Title: nclb, Periodic tryptophan protein 1 homolog in Drosophila melanogaster

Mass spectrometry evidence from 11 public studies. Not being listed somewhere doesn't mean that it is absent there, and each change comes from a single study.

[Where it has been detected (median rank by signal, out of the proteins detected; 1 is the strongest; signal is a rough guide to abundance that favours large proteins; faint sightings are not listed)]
* S2R+ cells: rank 700 of 4200 (1 study)
* preblastoderm embryo extract: rank 880 of 2500 (1 study)
* S2 cells: rank 800 of 1400 (1 study)
* testis: rank 2500 of 5700 (1 study)
* prepupa: rank 3000 of 6900 (1 study)
* larva: rank 2800 of 5100 (2 studies, 2400 to 3300)
* head: rank 3500 of 5800 (2 studies, 3500 to 3600)

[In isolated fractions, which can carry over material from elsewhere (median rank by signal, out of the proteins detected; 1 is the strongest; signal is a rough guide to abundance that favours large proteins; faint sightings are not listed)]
* L2-4 cells, cytoplasm: rank 490 of 3300 (1 study)
* L2-4 cells, soluble nuclear extract: rank 630 of 3800 (1 study)
* L2-4 cells, chromatin: rank 730 of 3400 (1 study)
* L2-4 cells, membranes: rank 820 of 3900 (1 study)

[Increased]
* P. entomophila infection (6 h) vs uninfected, in dissected guts of adult male Drosophila melanogaster: 1.7-fold (n=5)
* P. entomophila infection (16 h) vs uninfected, in dissected guts of adult male Drosophila melanogaster: 2.1-fold (n=5)
* P. entomophila infection (16 h) vs uninfected, in dissected guts of adult female Drosophila melanogaster: 2.2-fold (n=5)

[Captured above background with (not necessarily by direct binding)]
* Hrp48-GFP pull-down vs GFP alone, in anti-GFP pull-downs from ovaries of transgenic Drosophila melanogaster flies: quantified only in Hrp48 (n=3)
* Vasa-GFP pull-down vs GFP alone, in anti-GFP pull-downs from ovaries of transgenic Drosophila melanogaster flies: quantified only in Vasa (n=3)